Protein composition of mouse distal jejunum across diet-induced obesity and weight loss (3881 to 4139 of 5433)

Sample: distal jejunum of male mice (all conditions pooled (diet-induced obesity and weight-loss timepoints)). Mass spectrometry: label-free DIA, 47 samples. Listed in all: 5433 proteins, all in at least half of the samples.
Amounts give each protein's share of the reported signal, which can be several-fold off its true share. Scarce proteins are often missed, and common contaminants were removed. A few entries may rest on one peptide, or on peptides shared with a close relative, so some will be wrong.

Poglut2 (Protein O-glucosyltransferase 2): 8.4 ppm, detected in 39 of 47; Adgra2 (Adhesion G protein-coupled receptor A2): 8.4 ppm, detected in 46 of 47; FAM120A (Constitutive coactivator of PPAR-gamma-like protein 1): 8.4 ppm, detected in 42 of 47; Mtpap (Poly(A) RNA polymerase, mitochondrial): 8.4 ppm, detected in 32 of 47; Plch2 (1-phosphatidylinositol 4,5-bisphosphate phosphodiesterase eta-2): 8.4 ppm, detected in 46 of 47; Itgae (Integrin alpha-E): 8.4 ppm; Map4 (Microtubule-associated protein 4): 8.4 ppm, detected in 33 of 47; Strn4 (Striatin-4): 8.4 ppm, detected in 41 of 47; Xpo7 (Exportin-7): 8.4 ppm, detected in 44 of 47; Mrpl9 (Large ribosomal subunit protein bL9m): 8.4 ppm, detected in 26 of 47; Mtm1 (Myotubularin): 8.4 ppm, detected in 44 of 47; Tep1 (Telomerase protein component 1): 8.4 ppm, detected in 45 of 47; Vps25 (Vacuolar protein-sorting-associated protein 25): 8.4 ppm, detected in 41 of 47; Timm50 (Mitochondrial import inner membrane translocase subunit TIM50): 8.4 ppm, detected in 40 of 47; Rcn3 (Reticulocalbin-3): 8.4 ppm, detected in 44 of 47; Clasp1 (CLIP-associating protein 1): 8.4 ppm, detected in 46 of 47; Rab4a (Ras-related protein Rab-4A): 8.4 ppm, detected in 35 of 47; Cc2d1b (Coiled-coil and C2 domain-containing protein 1B): 8.4 ppm, detected in 24 of 47.
Ggact (Gamma-glutamylaminecyclotransferase): 8.3 ppm, detected in 34 of 47; Pkn1 (Serine/threonine-protein kinase N1): 8.3 ppm, detected in 33 of 47; Rtn1 (Reticulon-1): 8.3 ppm, detected in 45 of 47; Ehbp1 (EH domain-binding protein 1): 8.3 ppm, detected in 43 of 47; Grpel1 (GrpE protein homolog 1, mitochondrial): 8.3 ppm, detected in 34 of 47; Pcnt (Pericentrin): 8.3 ppm, detected in 40 of 47; Nfasc (Neurofascin): 8.3 ppm, detected in 46 of 47; Agtrap (Type-1 angiotensin II receptor-associated protein): 8.3 ppm, detected in 39 of 47; Smad4 (Mothers against decapentaplegic homolog 4): 8.3 ppm, detected in 30 of 47; Mfn1 (Mitofusin-1): 8.3 ppm, detected in 25 of 47; Rdh13 (Retinol dehydrogenase 13): 8.3 ppm, detected in 43 of 47; Rpf2 (Ribosome production factor 2 homolog): 8.3 ppm, detected in 46 of 47; Stxbp3 (Syntaxin-binding protein 3): 8.3 ppm, detected in 45 of 47; Zfyve1 (Zinc finger FYVE domain-containing protein 1): 8.2 ppm, detected in 32 of 47; Gramd4 (GRAM domain-containing protein 4): 8.2 ppm, detected in 39 of 47; Stx17 (Syntaxin-17): 8.2 ppm, detected in 43 of 47; Rmnd5a (E3 ubiquitin-protein ligase RMND5A): 8.2 ppm, detected in 37 of 47; Spg7 (Mitochondrial inner membrane m-AAA protease component paraplegin): 8.2 ppm, detected in 30 of 47.
Hmgb3 (High mobility group protein B3): 8.2 ppm, detected in 26 of 47; Wdfy1 (WD repeat and FYVE domain-containing protein 1): 8.2 ppm, detected in 34 of 47; Npc1 (NPC intracellular cholesterol transporter 1): 8.2 ppm; Adcy6 (Adenylate cyclase type 6): 8.2 ppm, detected in 38 of 47; Pigo (GPI ethanolamine phosphate transferase 3, catalytic subunit): 8.2 ppm; Kiaa2013 (Uncharacterized protein KIAA2013): 8.2 ppm, detected in 37 of 47; Eola1 (Protein EOLA1): 8.2 ppm, detected in 42 of 47; Dhps (Deoxyhypusine synthase): 8.1 ppm, detected in 44 of 47; Slc1a1 (Excitatory amino acid transporter 3): 8.1 ppm, detected in 30 of 47; Ngp (Neutrophilic granule protein): 8.1 ppm, detected in 30 of 47; Dis3 (Exosome complex exonuclease RRP44): 8.1 ppm, detected in 44 of 47; Seh1l (Nucleoporin SEH1): 8.1 ppm, detected in 41 of 47; Negr1 (Neuronal growth regulator 1): 8.1 ppm, detected in 39 of 47; Cnn3 (Calponin-3): 8.1 ppm, detected in 37 of 47; Ciao2a (Cytosolic iron-sulfur assembly component 2A): 8.1 ppm, detected in 38 of 47; Eef1b (Elongation factor 1-beta): 8.1 ppm, detected in 34 of 47; Ptpn11 (Tyrosine-protein phosphatase non-receptor type 11): 8.1 ppm, detected in 45 of 47; Ndrg3 (Protein NDRG3): 8.1 ppm, detected in 32 of 47.
Cbr2 (Carbonyl reductase [NADPH] 2): 8.1 ppm, detected in 33 of 47; Lsm7 (U6 snRNA-associated Sm-like protein LSm7): 8.1 ppm, detected in 43 of 47; Phgdh (D-3-phosphoglycerate dehydrogenase): 8.1 ppm, detected in 30 of 47; Pip5k1a (Phosphatidylinositol 4-phosphate 5-kinase type-1 alpha): 8.1 ppm, detected in 27 of 47; Map2k6 (Dual specificity mitogen-activated protein kinase kinase 6): 8.1 ppm, detected in 38 of 47; Septin10 (Septin-10): 8.1 ppm, detected in 40 of 47; Prkab2 (5'-AMP-activated protein kinase subunit beta-2): 8.1 ppm, detected in 35 of 47; Ercc4 (DNA repair endonuclease XPF): 8 ppm, detected in 45 of 47; Aldh1l2 (Mitochondrial 10-formyltetrahydrofolate dehydrogenase): 8 ppm; Tor1aip1 (Torsin-1A-interacting protein 1): 8 ppm, detected in 36 of 47; Chmp4c (Charged multivesicular body protein 4c): 8 ppm, detected in 41 of 47; Myd88 (Myeloid differentiation primary response protein MyD88): 8 ppm, detected in 30 of 47; Vwa8 (von Willebrand factor A domain-containing protein 8): 8 ppm, detected in 44 of 47; Acsl6 (Long-chain-fatty-acid--CoA ligase 6): 8 ppm, detected in 27 of 47; Alg2 (Alpha-1,3/1,6-mannosyltransferase ALG2): 8 ppm, detected in 34 of 47; Ttc27 (Tetratricopeptide repeat protein 27): 8 ppm; Klhl42 (Kelch-like protein 42): 8 ppm; Pes1 (Pescadillo homolog): 8 ppm.
Dgka (Diacylglycerol kinase alpha): 8 ppm, detected in 29 of 47; Plpbp (Pyridoxal phosphate homeostasis protein): 8 ppm, detected in 46 of 47; Fndc3b (Fibronectin type III domain-containing protein 3B): 8 ppm; Snx17 (Sorting nexin-17): 8 ppm, detected in 34 of 47; Eef1a2 (Elongation factor 1-alpha 2): 8 ppm, detected in 29 of 47; Arfgef2 (Brefeldin A-inhibited guanine nucleotide-exchange protein 2): 8 ppm, detected in 46 of 47; Mrpl39 (Large ribosomal subunit protein mL39): 8 ppm, detected in 31 of 47; Desi1 (Desumoylating isopeptidase 1): 8 ppm, detected in 27 of 47; Pik3c3 (Phosphatidylinositol 3-kinase catalytic subunit type 3): 8 ppm; Dst (Dystonin): 7.9 ppm, detected in 36 of 47; Pycr2 (Pyrroline-5-carboxylate reductase 2): 7.9 ppm, detected in 41 of 47; Pdzd11 (PDZ domain-containing protein 11): 7.9 ppm, detected in 38 of 47; Cyp27a1 (Sterol 26-hydroxylase, mitochondrial): 7.9 ppm, detected in 37 of 47; Hspb6 (Heat shock protein beta-6): 7.9 ppm, detected in 37 of 47; Ltbp1 (Latent-transforming growth factor beta-binding protein 1): 7.9 ppm, detected in 45 of 47; Naa35 (N-alpha-acetyltransferase 35, NatC auxiliary subunit): 7.9 ppm, detected in 42 of 47; Scyl2 (SCY1-like protein 2): 7.9 ppm, detected in 40 of 47; Mrps27 (Small ribosomal subunit protein mS27): 7.9 ppm, detected in 43 of 47.
Cdc23 (Cell division cycle protein 23 homolog): 7.9 ppm, detected in 38 of 47; Dym (Dymeclin): 7.9 ppm, detected in 37 of 47; Lpin3 (Phosphatidate phosphatase LPIN3): 7.9 ppm, detected in 33 of 47; Mb (Myoglobin): 7.9 ppm, detected in 46 of 47; Rft1 (Man(5)GlcNAc(2)-PP-dolichol translocation protein RFT1): 7.9 ppm, detected in 31 of 47; Dcaf7 (DDB1- and CUL4-associated factor 7): 7.9 ppm, detected in 41 of 47; Slc4a1 (Band 3 anion transport protein): 7.9 ppm, detected in 43 of 47; Bola1 (BolA-like protein 1): 7.9 ppm, detected in 38 of 47; Dock2 (Dedicator of cytokinesis protein 2): 7.8 ppm, detected in 46 of 47; Aplp2 (Amyloid beta precursor like protein 2): 7.8 ppm, detected in 37 of 47; Cavin3 (Caveolae-associated protein 3): 7.8 ppm, detected in 41 of 47; Mob2 (MOB kinase activator 2): 7.8 ppm, detected in 30 of 47; Thumpd3 (tRNA (guanine(6)-N(2))-methyltransferase THUMP3): 7.8 ppm, detected in 44 of 47; Atp2c1 (Calcium-transporting ATPase type 2C member 1): 7.8 ppm, detected in 45 of 47; Cyp2a4/Cyp2a5/Cyp2a12 (Cytochrome P450 2A4): 7.8 ppm, detected in 45 of 47; Wdr11 (WD repeat-containing protein 11): 7.8 ppm, detected in 40 of 47; Adss1 (Adenylosuccinate synthetase isozyme 1): 7.8 ppm, detected in 36 of 47; Slc26a2 (Sulfate transporter): 7.8 ppm, detected in 44 of 47.
Ttyh2 (Protein tweety homolog 2): 7.8 ppm, detected in 37 of 47; Angel2 (Protein angel homolog 2): 7.8 ppm, detected in 46 of 47; Isg20l2 (Interferon-stimulated 20 kDa exonuclease-like 2): 7.8 ppm, detected in 36 of 47; Luc7l2 (Putative RNA-binding protein Luc7-like 2): 7.8 ppm, detected in 42 of 47; Fbxo11 (F-box only protein 11): 7.8 ppm; Snrnp40 (U5 small nuclear ribonucleoprotein 40 kDa protein): 7.8 ppm, detected in 39 of 47; Ctsw (Cathepsin W): 7.7 ppm, detected in 45 of 47; Ptdss1 (Phosphatidylserine synthase 1): 7.7 ppm, detected in 27 of 47; Iah1 (Isoamyl acetate-hydrolyzing esterase 1 homolog): 7.7 ppm, detected in 38 of 47; Arhgdig (Rho GDP-dissociation inhibitor 3): 7.7 ppm, detected in 35 of 47; Pot1 (Protection of telomeres protein 1): 7.7 ppm, detected in 42 of 47; Tbc1d22a (TBC1 domain family member 22A): 7.7 ppm, detected in 41 of 47; Cadm3 (Cell adhesion molecule 3): 7.7 ppm, detected in 29 of 47; Ndrg1 (Protein NDRG1): 7.7 ppm, detected in 43 of 47; Plxna1 (Plexin-A1): 7.7 ppm; Mrpl34 (Large ribosomal subunit protein bL34m): 7.7 ppm, detected in 27 of 47; Dqx1 (ATP-dependent RNA helicase homolog DQX1): 7.7 ppm, detected in 40 of 47; Syn1 (Synapsin-1): 7.7 ppm, detected in 29 of 47.
Slc35e1 (Solute carrier family 35 member E1): 7.7 ppm, detected in 45 of 47; Fry (Protein furry homolog): 7.7 ppm, detected in 45 of 47; Sardh (Sarcosine dehydrogenase, mitochondrial): 7.7 ppm, detected in 44 of 47; Usp39 (Ubiquitin carboxyl-terminal hydrolase 39): 7.6 ppm, detected in 37 of 47; Wdr74 (WD repeat-containing protein 74): 7.6 ppm, detected in 39 of 47; Tmem143 (Transmembrane protein 143): 7.6 ppm, detected in 45 of 47; Kif13a (Kinesin-like protein KIF13A): 7.6 ppm, detected in 37 of 47; Col4a4 (Collagen alpha-4(IV) chain): 7.6 ppm, detected in 35 of 47; Saal1 (Protein SAAL1): 7.6 ppm, detected in 38 of 47; Ly86 (Lymphocyte antigen 86): 7.6 ppm, detected in 29 of 47; Specc1l (Cytospin-A): 7.6 ppm, detected in 28 of 47; Gyg1 (Glycogenin-1): 7.6 ppm, detected in 38 of 47; Diaph2 (Protein diaphanous homolog 2): 7.6 ppm, detected in 35 of 47; Gle1 (mRNA export factor GLE1): 7.6 ppm, detected in 28 of 47; Cwc22 (Pre-mRNA-splicing factor CWC22 homolog): 7.6 ppm, detected in 42 of 47; Ifi35 (Interferon-induced 35 kDa protein homolog): 7.6 ppm, detected in 29 of 47; Ube3c (Ubiquitin-protein ligase E3C): 7.6 ppm, detected in 43 of 47; Igh-VJ558 (Ig heavy chain V region 108A): 7.6 ppm, detected in 42 of 47.
Brox (BRO1 domain-containing protein BROX): 7.5 ppm, detected in 31 of 47; Tnfsf13 (Tumor necrosis factor ligand superfamily member 13): 7.5 ppm, detected in 42 of 47; Sema4g (Semaphorin-4G): 7.5 ppm; Dbh (Dopamine beta-hydroxylase): 7.5 ppm, detected in 46 of 47; Mrc2 (C-type mannose receptor 2): 7.5 ppm; Hk3 (Hexokinase-3): 7.5 ppm, detected in 34 of 47; Gbp1 (Guanylate-binding protein 1): 7.5 ppm, detected in 34 of 47; Itsn2 (Intersectin-2): 7.5 ppm, detected in 46 of 47; Mnat1 (CDK-activating kinase assembly factor MAT1): 7.5 ppm, detected in 32 of 47; Fkbp11 (Peptidyl-prolyl cis-trans isomerase FKBP11): 7.5 ppm, detected in 25 of 47; Tmem231 (Transmembrane protein 231): 7.5 ppm, detected in 45 of 47; Nf1 (Neurofibromin): 7.5 ppm, detected in 39 of 47; Vac14 (Protein VAC14 homolog): 7.5 ppm, detected in 43 of 47; Rab4b (Ras-related protein Rab-4B): 7.5 ppm, detected in 29 of 47; Cln3 (Battenin): 7.5 ppm; Mitd1 (MIT domain-containing protein 1): 7.4 ppm, detected in 41 of 47; Septin6 (Septin-6): 7.4 ppm, detected in 43 of 47; Lrrc8c (Volume-regulated anion channel subunit LRRC8C): 7.4 ppm.
Pml (Protein PML): 7.4 ppm, detected in 29 of 47; Mical2 ([F-actin]-monooxygenase MICAL2): 7.4 ppm, detected in 36 of 47; Sars1 (Serine--tRNA ligase, cytoplasmic): 7.4 ppm; Ptprg (Receptor-type tyrosine-protein phosphatase gamma): 7.4 ppm; Mpzl1 (Myelin protein zero-like protein 1): 7.4 ppm, detected in 37 of 47; Rmdn3 (Regulator of microtubule dynamics protein 3): 7.4 ppm, detected in 29 of 47; Hmgb2 (High mobility group protein B2): 7.4 ppm, detected in 33 of 47; Dclk1 (Serine/threonine-protein kinase DCLK1): 7.4 ppm, detected in 37 of 47; Nrbp1 (Nuclear receptor-binding protein): 7.4 ppm, detected in 45 of 47; Micu2 (Calcium uptake protein 2, mitochondrial): 7.4 ppm, detected in 37 of 47; Fibp (Acidic fibroblast growth factor intracellular-binding protein): 7.4 ppm, detected in 28 of 47; Cd5l (CD5 antigen-like): 7.4 ppm, detected in 36 of 47; Cd14 (Monocyte differentiation antigen CD14): 7.4 ppm, detected in 42 of 47; Eif1/Eif1b (Eukaryotic translation initiation factor 1): 7.4 ppm, detected in 27 of 47; Rpf1 (Ribosome production factor 1): 7.4 ppm, detected in 35 of 47; Lancl1 (Glutathione S-transferase LANCL1): 7.4 ppm, detected in 31 of 47; Eef1e1 (Eukaryotic translation elongation factor 1 epsilon-1): 7.4 ppm, detected in 33 of 47; Sulf2 (Extracellular sulfatase Sulf-2): 7.4 ppm, detected in 39 of 47.
Agmat (Guanidino acid hydrolase, mitochondrial): 7.4 ppm, detected in 46 of 47; Bltp1 (Bridge-like lipid transfer protein family member 1): 7.4 ppm, detected in 44 of 47; Tm2d1 (TM2 domain-containing protein 1): 7.4 ppm, detected in 40 of 47; Tomm5 (Mitochondrial import receptor subunit TOM5 homolog): 7.4 ppm, detected in 30 of 47; Mms19 (MMS19 nucleotide excision repair protein homolog): 7.4 ppm, detected in 42 of 47; Pfkfb4 (6-phosphofructo-2-kinase/fructose-2,6-bisphosphatase 4): 7.4 ppm, detected in 28 of 47; Scly (Selenocysteine lyase): 7.4 ppm, detected in 43 of 47; Klk1b1 (Kallikrein 1-related peptidase b1): 7.4 ppm, detected in 26 of 47; Oxnad1 (Oxidoreductase NAD-binding domain-containing protein 1): 7.4 ppm, detected in 41 of 47; Naxd (ATP-dependent (S)-NAD(P)H-hydrate dehydratase): 7.3 ppm, detected in 45 of 47; Syne2 (Nesprin-2): 7.3 ppm, detected in 44 of 47; Rcbtb1 (RCC1 and BTB domain-containing protein 1): 7.3 ppm, detected in 33 of 47; Adap2 (Arf-GAP with dual PH domain-containing protein 2): 7.3 ppm, detected in 33 of 47; Aacs (Acetoacetyl-CoA synthetase): 7.3 ppm, detected in 34 of 47; Mboat7 (Membrane-bound acylglycerophosphatidylinositol O-acyltransferase MBOAT7): 7.3 ppm, detected in 41 of 47; Smc1b (Structural maintenance of chromosomes protein 1B): 7.3 ppm, detected in 27 of 47; Urm1 (Ubiquitin-related modifier 1): 7.3 ppm, detected in 33 of 47; Ddr2 (Discoidin domain-containing receptor 2): 7.3 ppm, detected in 44 of 47.
Dock11 (Dedicator of cytokinesis protein 11): 7.3 ppm, detected in 41 of 47; Nae1 (NEDD8-activating enzyme E1 regulatory subunit): 7.3 ppm, detected in 40 of 47; Vps51 (Vacuolar protein sorting-associated protein 51 homolog): 7.3 ppm, detected in 38 of 47; Arhgap32 (Rho GTPase-activating protein 32): 7.2 ppm, detected in 36 of 47; Mrpl14 (Large ribosomal subunit protein uL14m): 7.2 ppm, detected in 35 of 47; Trim14 (Tripartite motif-containing protein 14): 7.2 ppm, detected in 37 of 47; Aqp4 (Aquaporin-4): 7.2 ppm, detected in 32 of 47; Timm29 (Mitochondrial import inner membrane translocase subunit Tim29): 7.2 ppm, detected in 36 of 47; Usp12 (Ubiquitin carboxyl-terminal hydrolase 12): 7.2 ppm, detected in 42 of 47; Trappc4 (Trafficking protein particle complex subunit 4): 7.2 ppm, detected in 37 of 47; Syn2 (Synapsin-2): 7.2 ppm, detected in 43 of 47; Cma1 (Chymase): 7.2 ppm, detected in 42 of 47; Mrps25 (Small ribosomal subunit protein mS25): 7.2 ppm, detected in 39 of 47; Tmt1b (Thiol S-methyltransferase TMT1B): 7.2 ppm, detected in 45 of 47; Poglut1 (Protein O-glucosyltransferase 1): 7.2 ppm, detected in 31 of 47; Elac2 (Zinc phosphodiesterase ELAC protein 2): 7.2 ppm, detected in 37 of 47; Ces1 (Liver carboxylesterase 1): 7.2 ppm, detected in 30 of 47; Mcm4 (DNA replication licensing factor MCM4): 7.2 ppm, detected in 37 of 47.
Cops4 (COP9 signalosome complex subunit 4): 7.2 ppm, detected in 33 of 47; Heatr5b (HEAT repeat-containing protein 5B): 7.2 ppm, detected in 42 of 47; Bcap29 (B-cell receptor-associated protein 29): 7.2 ppm, detected in 34 of 47; Mapk13 (Mitogen-activated protein kinase 13): 7.2 ppm, detected in 42 of 47; Brix1 (Ribosome biogenesis protein BRX1 homolog): 7.1 ppm, detected in 44 of 47; Gfm2 (Ribosome-releasing factor 2, mitochondrial): 7.1 ppm, detected in 38 of 47; Rbpj (Recombining binding protein suppressor of hairless): 7.1 ppm, detected in 45 of 47; G2e3 (G2/M phase-specific E3 ubiquitin-protein ligase): 7.1 ppm, detected in 37 of 47; Tarbp2 (RISC-loading complex subunit TARBP2): 7.1 ppm, detected in 25 of 47; Agfg1 (Arf-GAP domain and FG repeat-containing protein 1): 7.1 ppm, detected in 27 of 47; Rab3gap2 (Rab3 GTPase-activating protein non-catalytic subunit): 7.1 ppm, detected in 35 of 47; Snx7 (Sorting nexin-7): 7.1 ppm, detected in 33 of 47; Cyth2 (Cytohesin-2): 7.1 ppm, detected in 36 of 47; Adgrg3 (Adhesion G protein-coupled receptor G3): 7.1 ppm, detected in 39 of 47; Ate1 (Arginyl-tRNA--protein transferase 1): 7.1 ppm, detected in 34 of 47; Gsk3a (Glycogen synthase kinase-3 alpha): 7.1 ppm, detected in 36 of 47; Rel (Proto-oncogene c-Rel): 7.1 ppm, detected in 38 of 47; Ppp1r11 (E3 ubiquitin-protein ligase PPP1R11): 7.1 ppm, detected in 45 of 47.
Smpd1 (Sphingomyelin phosphodiesterase): 7.1 ppm, detected in 43 of 47; Atp7a (Copper-transporting ATPase 1): 7.1 ppm, detected in 38 of 47; Ppil4 (Peptidyl-prolyl cis-trans isomerase-like 4): 7.1 ppm, detected in 27 of 47; Srek1 (Splicing regulatory glutamine/lysine-rich protein 1): 7.1 ppm, detected in 33 of 47; Fabp7 (Fatty acid-binding protein, brain): 7.1 ppm, detected in 35 of 47; Fbn2 (Fibrillin-2): 7.1 ppm, detected in 34 of 47; Rtn2 (Reticulon-2): 7.1 ppm, detected in 29 of 47; Myo1h (Unconventional myosin-Ih): 7.1 ppm, detected in 28 of 47; Dcakd (Dephospho-CoA kinase domain-containing protein): 7.1 ppm, detected in 35 of 47; Rnf213 (E3 ubiquitin-protein ligase RNF213): 7 ppm; Thbs1 (Thrombospondin-1): 7 ppm; Defa2 (Alpha-defensin 2): 7 ppm, detected in 29 of 47; Gstt3 (Glutathione S-transferase theta-3): 7 ppm, detected in 37 of 47; Setd6 (N-lysine methyltransferase SETD6): 7 ppm, detected in 34 of 47; Itpk1 (Inositol-tetrakisphosphate 1-kinase): 7 ppm, detected in 27 of 47; Amn (Protein amnionless): 7 ppm, detected in 46 of 47; Urb1 (Nucleolar pre-ribosomal-associated protein 1): 7 ppm, detected in 44 of 47; Rtf1 (RNA polymerase-associated protein RTF1 homolog): 7 ppm, detected in 25 of 47.
Mrpl38 (Large ribosomal subunit protein mL38): 7 ppm, detected in 39 of 47; Met (Hepatocyte growth factor receptor): 7 ppm, detected in 44 of 47; Mif4gd (MIF4G domain-containing protein): 7 ppm, detected in 37 of 47; Stx3 (Syntaxin-3): 7 ppm, detected in 42 of 47; Phkg2 (Phosphorylase b kinase gamma catalytic chain, liver/testis isoform): 7 ppm, detected in 42 of 47; Tmem35a (Novel acetylcholine receptor chaperone): 7 ppm, detected in 37 of 47; Copz2 (Coatomer subunit zeta-2): 7 ppm, detected in 25 of 47.